Title: Os01g0878700 (Amino acid carrier) in Oryza sativa [A0A0P0VB40]

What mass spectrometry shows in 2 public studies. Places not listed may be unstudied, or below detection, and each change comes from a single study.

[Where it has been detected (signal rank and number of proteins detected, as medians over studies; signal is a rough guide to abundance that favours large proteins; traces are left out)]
cultured cells	rank 1200 of 1900 (1 study)
seed	rank 2500 of 6000 (1 study)

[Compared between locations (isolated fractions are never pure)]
seed vs leaf, in Oryza sativa: quantified only in seed (n=3)